# Macaca fascicularis SNX3 (Sorting nexin-3)

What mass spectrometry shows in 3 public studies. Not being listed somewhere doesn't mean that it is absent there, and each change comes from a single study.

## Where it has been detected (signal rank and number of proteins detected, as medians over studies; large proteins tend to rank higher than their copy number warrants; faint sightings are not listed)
spinal cord	no. 880 of 5200 (1 study)
liver	no. 890 of 4300 (1 study)
cerebral cortex	no. 1000 of 5300 (1 study)

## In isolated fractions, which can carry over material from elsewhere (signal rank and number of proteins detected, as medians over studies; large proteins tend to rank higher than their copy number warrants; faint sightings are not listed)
cerebral cortex, synaptosomes	no. 480 of 7900 (1 study)